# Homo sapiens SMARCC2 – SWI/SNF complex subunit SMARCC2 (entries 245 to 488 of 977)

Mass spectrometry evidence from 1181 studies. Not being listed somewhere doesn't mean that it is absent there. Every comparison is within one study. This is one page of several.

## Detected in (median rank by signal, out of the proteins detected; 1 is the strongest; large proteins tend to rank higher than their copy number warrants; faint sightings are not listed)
urothelial tumor cells	rank 880 of 3700 (1 study)
medulloblastoma tumor	rank 1300 of 8300 (1 study)
pericytes (Homo sapiens with Severe acute respiratory syndrome coronavirus 2)	rank 1200 of 6500 (1 study)
LOUCY cells	rank 880 of 3600 (1 study)
RPMI-8226 cells	rank 1100 of 6200 (2 studies, 480 to 1800)
CD4+ T cells	rank 1000 of 5200 (4 studies, 670 to 1500)
BT-20 cells	rank 1100 of 6000 (2 studies, 420 to 1900)
breast	rank 1100 of 5900 (3 studies, 1100 to 2100)
glioblastoma cells	rank 1200 of 6400 (5 studies, 800 to 4000)
Calu-3 cells	rank 1300 of 7400 (2 studies, 640 to 1900)
JeKo-1 cells	rank 1100 of 5500 (1 study)
urothelial tumoroids	rank 920 of 3800 (1 study)
NCM460 cells	rank 550 of 1300 (1 study)
Capan-2 cells	rank 900 of 3700 (2 studies, 690 to 1100)
PANC-1 and stellate cell co-culture	rank 700 of 2200 (1 study)
AMO-1 cells	rank 940 of 3900 (2 studies, 930 to 950)
Ramos cells	rank 1100 of 5500 (4 studies, 950 to 1500)
H460 cells	rank 1000 of 4800 (2 studies, 520 to 1600)
HEL cells	rank 1100 of 5500 (1 study)
glioblastoma stem cells	rank 750 of 2500 (1 study)
A549 cells (Homo sapiens with Influenza A virus)	rank 1300 of 7100 (4 studies, 440 to 1500)
SNU-C5 cells	rank 1400 of 8000 (1 study)
WaGa cells (Homo sapiens with Merkel cell polyomavirus)	rank 990 of 4200 (1 study)
B cells	rank 830 of 2900 (3 studies, 120 to 1300)
A549 cells (Homo sapiens with Influenza B virus)	rank 1100 of 5300 (1 study)
pericytes (Homo sapiens with Human immunodeficiency virus 1 with Severe acute respiratory syndrome coronavirus 2)	rank 1200 of 6500 (1 study)
HPAC cells	rank 1000 of 4300 (2 studies, 730 to 1300)
iPSC-derived myoblasts	rank 1200 of 5700 (1 study)
DAOY cells	rank 1200 of 5900 (2 studies, 170 to 2200)
SK-OV-3 cells	rank 970 of 3900 (5 studies, 710 to 2600)
Calu-3 cells (Homo sapiens with Severe acute respiratory syndrome coronavirus 2)	rank 1300 of 7400 (4 studies, 590 to 1900)
liver spheroids	rank 1200 of 5900 (1 study)
pancreatic stroma	rank 1200 of 5300 (1 study)
SUM159PT cells	rank 1200 of 5600 (6 studies, 740 to 2400)
mesenchymal stem cells	rank 1300 of 6300 (3 studies, 530 to 2000)
LX-2 cells	rank 1400 of 7300 (2 studies, 990 to 1700)
SaOS-2 cells	rank 1400 of 7000 (1 study)
BT40 cells	rank 1100 of 4600 (1 study)
C-28/I2 cells	rank 1000 of 3800 (1 study)
intermediate monocytes	rank 1000 of 4100 (1 study)
skin mast cells	rank 880 of 2900 (1 study)
nasal mucosa	rank 1000 of 4000 (1 study)
low-density neutrophils	rank 930 of 3200 (1 study)
induced neurons	rank 1300 of 5900 (5 studies, 760 to 2000)
adipose tissue mast cells	rank 900 of 3000 (1 study)
pancreatic tumor	rank 1400 of 7600 (3 studies, 980 to 1600)
U2OS cells	rank 1200 of 4800 (20 studies, middle half 740 to 1700)
T-REx-293 cells	rank 1400 of 7100 (2 studies, 930 to 1900)
brain organoids (Homo sapiens with Oropouche virus)	rank 1200 of 5200 (1 study)
THP-1 cells	rank 1100 of 4600 (18 studies, middle half 880 to 1400)
A549 cells	rank 1300 of 6200 (27 studies, middle half 700 to 1700)
PEER cells	rank 970 of 3400 (1 study)
HBLAK cells	rank 820 of 2400 (1 study)
liver sinusoidal endothelial cells	rank 1400 of 6800 (1 study)
neuroblastoma cells	rank 870 of 2700 (2 studies, 860 to 880)
osteoblasts	rank 1400 of 7100 (1 study)
CHME3 cells	rank 1000 of 3800 (1 study)
hTERT RPE-1 cells	rank 1400 of 7100 (3 studies, 1000 to 1600)
BEAS-2B cells	rank 1200 of 5100 (2 studies, 860 to 1600)
pericytes	rank 1400 of 6500 (1 study)
SiHa cells (Homo sapiens with Human papillomavirus type 16)	rank 1100 of 3900 (1 study)
HSB-2 cells	rank 980 of 3300 (1 study)
HL-60 cells	rank 1200 of 4600 (6 studies, 820 to 2700)
breast tumor	rank 1100 of 4400 (6 studies, 670 to 1400)
bone marrow leukemic blasts	rank 800 of 2200 (1 study)
NCI-H1650 cells	rank 990 of 3300 (1 study)
Huh7 cells (Homo sapiens with Severe acute respiratory syndrome coronavirus 2)	rank 1300 of 5900 (2 studies, 1100 to 1500)
iPSC-derived neurons	rank 1400 of 6800 (6 studies, 57 to 2600)
nasal epithelium ALI culture	rank 1100 of 4300 (1 study)
A549 cells (Homo sapiens with Severe acute respiratory syndrome coronavirus 2)	rank 1100 of 4100 (4 studies, 560 to 1600)
H1792 cells	rank 930 of 2900 (1 study)
HEK293 cells	rank 1300 of 6000 (44 studies, middle half 910 to 1900)
LS180 cells	rank 1800 of 11000 (1 study)
glioma stem cells	rank 1500 of 7000 (3 studies, 960 to 3800)
nasal epithelium ALI culture (Homo sapiens with Severe acute respiratory syndrome coronavirus 2)	rank 1100 of 4300 (1 study)
P12-ICHIKAWA cells	rank 1000 of 3300 (1 study)
SK-MEL-28 cells	rank 1500 of 7000 (2 studies, 1000 to 1900)
SW1463 cells	rank 1600 of 8600 (1 study)
HUVEC-CS cells	rank 1400 of 5900 (1 study)
QBI-293 cells	rank 1500 of 7000 (1 study)
Caco-2 cells	rank 1300 of 5200 (5 studies, 970 to 1500)
U251 cells	rank 1300 of 5400 (3 studies, 1200 to 1300)
cartilage chondrocytes	rank 980 of 3100 (1 study)
MRC-5 cells	rank 1200 of 4700 (2 studies, 1100 to 1300)
PC-3 cells	rank 1300 of 5800 (10 studies, middle half 1000 to 1800)
enteroids	rank 1400 of 6300 (1 study)
blood neutrophils	rank 1100 of 3900 (8 studies, middle half 1000 to 1500)
MOLT-16 cells	rank 1000 of 3400 (1 study)
bone marrow mesenchymal stem cells	rank 1500 of 7100 (1 study)
K029A cells	rank 1500 of 6600 (1 study)
K562 cells	rank 1400 of 6000 (22 studies, middle half 910 to 1800)
iPSC-derived cardiac cells	rank 1500 of 6800 (1 study)
HPB-ALL cells	rank 1000 of 3200 (1 study)
SKOV3-IP1 cells	rank 1400 of 6300 (1 study)
astrocytes	rank 1100 of 4000 (3 studies, 940 to 2100)
A-498 cells	rank 1300 of 5300 (2 studies, 530 to 2100)
melanoma	rank 1500 of 7300 (3 studies, 730 to 2200)
T47D cells	rank 1300 of 4800 (7 studies, 340 to 1700)
prostate	rank 1200 of 4700 (2 studies, 1200 to 1300)
PeTa cells	rank 1100 of 3700 (1 study)
UPMM3 cells	rank 1000 of 3200 (1 study)
dental pulp stem cells	rank 1200 of 4400 (1 study)
BE(2)-C cells	rank 1400 of 5400 (2 studies, 1100 to 1600)
placental villi (Homo sapiens with Zika virus)	rank 1000 of 3200 (1 study)
H1299 cells	rank 1600 of 7300 (3 studies, 900 to 2200)
Purkinje cells	rank 1100 of 3400 (1 study)
AsPC-1 cells	rank 1200 of 4000 (3 studies, 1100 to 1500)
bladder cancer cell lines	rank 1300 of 4900 (1 study)
Flp-In 293 cells	rank 1600 of 7700 (1 study)
NB1 cells	rank 1700 of 8300 (2 studies, 890 to 2500)
iPSC-derived microglia	rank 1500 of 6700 (2 studies, 670 to 2400)
LGG275 astrocytoma cells	rank 1400 of 5300 (1 study)
iPSC-derived cardiomyocytes	rank 1500 of 6000 (7 studies, 800 to 2500)
MDA-MB-468 cells	rank 1400 of 5600 (5 studies, 700 to 2000)
CD8+ T cell clones	rank 1000 of 2800 (1 study)
HFF-1 cells (Homo sapiens with Human betaherpesvirus 5)	rank 1400 of 5100 (1 study)
T-ALL cells	rank 870 of 2100 (1 study)
HMC3 cells	rank 1700 of 8200 (1 study)
22Rv1 cells	rank 1400 of 5100 (9 studies, middle half 920 to 1900)
KGN cells	rank 1200 of 4100 (3 studies, 1100 to 1900)
iPSC-derived podocytes	rank 1100 of 3400 (1 study)
metastatic tumor	rank 870 of 2100 (1 study)
CD8+ T cells	rank 980 of 2600 (3 studies, 950 to 1900)
NCI-H23 cells	rank 1500 of 6100 (2 studies, 1200 to 1800)
451Lu cells	rank 1200 of 4000 (1 study)
MDA-MB-231 cells	rank 1300 of 4600 (36 studies, middle half 980 to 2000)
OVCAR-8 cells	rank 1500 of 6000 (3 studies, 580 to 1800)
RCC4 cells	rank 1500 of 6300 (1 study)
HEK293A cells	rank 1300 of 4400 (1 study)
A375 cells	rank 1500 of 5900 (14 studies, middle half 970 to 1600)
monocytes	rank 1100 of 3000 (3 studies, 590 to 1400)
kidney tubulointerstitium	rank 1600 of 6800 (1 study)
SGBS preadipocytes	rank 1000 of 2600 (1 study)
SK-HEP-1 cells	rank 1200 of 3600 (1 study)
striatum	rank 570 of 840 (1 study)
pheochromocytoma cells	rank 1200 of 3600 (1 study)
LNCaP cells	rank 1400 of 5000 (8 studies, middle half 1100 to 1600)
cardiac organoids	rank 1400 of 5200 (2 studies, 1300 to 1600)
THP-1 macrophages	rank 1400 of 4800 (8 studies, middle half 710 to 1600)
MV4-11 cells	rank 1600 of 6700 (5 studies, 570 to 2600)
BxPC-3 cells	rank 1200 of 3300 (3 studies, 1100 to 1300)
skin-derived mast cells	rank 1300 of 4100 (1 study)
UM-UC-3 cells	rank 1300 of 4100 (2 studies, 1100 to 1500)
pancreatic duct-like organoids	rank 1400 of 5200 (2 studies, 1200 to 1700)
AML blasts	rank 1500 of 5800 (2 studies, 380 to 2700)
RPE1 cells	rank 1400 of 4600 (3 studies, 1000 to 1400)
SW480 cells	rank 1700 of 6700 (8 studies, middle half 1400 to 2300)
SK-MEL-147 cells	rank 1800 of 8000 (1 study)
esophagus	rank 1400 of 4600 (4 studies, 650 to 2000)
H4 cells	rank 1500 of 5100 (1 study)
RD cells	rank 1800 of 7700 (2 studies, 1000 to 2600)
OMM2.5 cells	rank 1200 of 3400 (1 study)
BT-474 cells	rank 1600 of 5800 (4 studies, 310 to 2900)
colon organoids	rank 1200 of 3300 (3 studies, 1100 to 1400)
HCT116 cells	rank 1600 of 5700 (26 studies, middle half 1200 to 1700)
endothelial cells	rank 1400 of 4300 (1 study)
podocytes	rank 1100 of 2700 (2 studies, 930 to 1200)
pancreatic stellate cells	rank 1400 of 4200 (1 study)
gingival fibroblasts (Homo sapiens with Human alphaherpesvirus 1)	rank 1500 of 5200 (1 study)
LM3 cells	rank 1500 of 5300 (1 study)
lung tumor	rank 1500 of 4700 (5 studies, 780 to 2100)
QH cells	rank 1300 of 3500 (1 study)
UPMD2 cells	rank 1200 of 3200 (1 study)
stem cell-derived cardiomyocyte aggregates	rank 1300 of 4000 (1 study)
VM-Cub-1 cells	rank 1000 of 2400 (1 study)
hepatic stellate cells	rank 1700 of 6400 (1 study)
OE33 cells	rank 1400 of 4600 (2 studies, 890 to 2000)
colon	rank 1400 of 4400 (7 studies, 1000 to 2000)
bronchial epithelial cells (Homo sapiens with Severe acute respiratory syndrome coronavirus 2)	rank 1600 of 5400 (1 study)
hematopoietic stem cells	rank 1300 of 3500 (1 study)
thyroid gland	rank 1400 of 4100 (2 studies, 1300 to 1500)
hippocampal graft (Homo sapiens with Mus musculus)	rank 1900 of 7600 (1 study)
Patu-T cells	rank 1100 of 2800 (1 study)
kidney cortex	rank 1700 of 6200 (1 study)
Jurkat cells	rank 1600 of 5600 (17 studies, middle half 1300 to 2000)
CCRF-CEM cells	rank 1300 of 3600 (1 study)
WM239A cells	rank 1800 of 7200 (1 study)
colorectal adenoma	rank 1600 of 5200 (2 studies, 1500 to 1600)
honeycomb cyst airway	rank 1300 of 3500 (1 study)
epidermis	rank 1100 of 2600 (1 study)
brain microvascular endothelial cells	rank 1500 of 4900 (5 studies, 1300 to 2700)
T cells	rank 1300 of 3700 (7 studies, 580 to 2800)
naive pluripotent stem cells	rank 1400 of 4300 (1 study)
hCMEC/D3 cells	rank 1600 of 5500 (2 studies, 1400 to 1800)
HCA2 fibroblasts	rank 970 of 2000 (1 study)
glioblastoma primary cells	rank 1200 of 3200 (1 study)
synovial membrane	rank 1800 of 7000 (1 study)
A431 cells	rank 2000 of 7900 (3 studies, 1800 to 2000)
SU-DIPGXIII cells	rank 1100 of 2600 (1 study)
Huh7 cells	rank 1900 of 7300 (10 studies, middle half 1500 to 2400)
differentiated SH-SY5Y cells	rank 800 of 1300 (1 study)
A375R cells	rank 1700 of 5600 (1 study)
teratoma	rank 1300 of 3400 (1 study)
neutrophils	rank 1200 of 2900 (5 studies, 400 to 1700)
embryonic stem cells	rank 1900 of 7100 (6 studies, 550 to 2700)
cancer-associated fibroblasts	rank 1800 of 6700 (2 studies, 1600 to 2000)
brain	rank 1600 of 5100 (3 studies, 560 to 2000)
dermal lymphatic endothelial cells	rank 1500 of 4600 (1 study)
MOLM-13 cells	rank 1700 of 5800 (3 studies, 700 to 2500)
OCI-AML3 cells	rank 1600 of 5100 (2 studies, 570 to 2600)
patient-derived tumoroids	rank 1800 of 6600 (1 study)
bronchial epithelial cells (Homo sapiens with Severe acute respiratory syndrome-related coronavirus)	rank 1700 of 5400 (1 study)
temporal cortex	rank 1600 of 5300 (1 study)
tonsil	rank 1300 of 3600 (2 studies, 1300 to 1400)
white matter	rank 1900 of 6900 (1 study)
aortic smooth muscle cells	rank 1600 of 5300 (1 study)
HMy2.C1R cells	rank 2000 of 7700 (1 study)
macrophages	rank 1400 of 3600 (2 studies)
RPTEC/TERT1 cells	rank 1500 of 4000 (1 study)
EA.hy926 cells	rank 2000 of 7900 (2 studies, 1900 to 2200)
lymphoma cell lines	rank 2200 of 9100 (1 study)
H226 cells	rank 1300 of 3100 (1 study)
HPAF-II cells	rank 1400 of 3800 (2 studies, 1100 to 1700)
HFE cells	rank 950 of 1700 (1 study)
granulosa cells	rank 1500 of 4000 (4 studies, 1100 to 1900)
adipose-derived stem cells	rank 1300 of 3100 (1 study)
prostate cancer organoids	rank 2000 of 7100 (1 study)
PSN1 cells	rank 2200 of 8900 (1 study)
A549-ACE2 cells (Homo sapiens with Severe acute respiratory syndrome coronavirus 2)	rank 1800 of 5700 (3 studies, 380 to 2100)
UPMM2 cells	rank 1300 of 3000 (1 study)
pancreatic cancer cells	rank 2000 of 7000 (2 studies, 1200 to 2700)
diffuse intrinsic pontine glioma cells	rank 1200 of 2600 (1 study)
A1847 cells	rank 1600 of 4400 (1 study)
pancreas	rank 1600 of 4500 (5 studies, 1000 to 2000)
HT-29 cells	rank 2000 of 7100 (6 studies, 700 to 2800)
RT-112 cells	rank 1200 of 2600 (1 study)
thyroid	rank 1000 of 1900 (1 study)
pancreatic islets	rank 1600 of 4700 (3 studies, 1200 to 1800)
lymph node perfusate	rank 920 of 1500 (1 study)
umbilical vein endothelial cells	rank 1500 of 4100 (6 studies, 1000 to 2500)
MKL-1 cells (Homo sapiens with Merkel cell polyomavirus)	rank 1500 of 3900 (1 study)
dentate gyrus	rank 1700 of 4900 (1 study)
skin fibroblasts	rank 1500 of 4100 (5 studies, 540 to 1800)
exocrine pancreas	rank 1800 of 5800 (2 studies, 1800 to 1900)
organotypic epidermis	rank 2000 of 6700 (1 study)
cortical neurons	rank 1100 of 2200 (1 study)
A549-ACE2 cells (Homo sapiens with Severe acute respiratory syndrome-related coronavirus)	rank 1800 of 5700 (1 study)
HAP1 cells	rank 2000 of 7000 (12 studies, middle half 1500 to 2500)
coronary artery endothelial cells	rank 1400 of 3100 (3 studies, 1200 to 3100)
Huh1 cells	rank 1900 of 5900 (2 studies, 600 to 3100)
lung	rank 1300 of 3000 (6 studies, 1100 to 2200)
ileum	rank 1500 of 3500 (1 study)
A549-ACE2 cells	rank 1900 of 5700 (3 studies, 340 to 2100)
intestinal epithelial cell monolayers	rank 1800 of 5500 (1 study)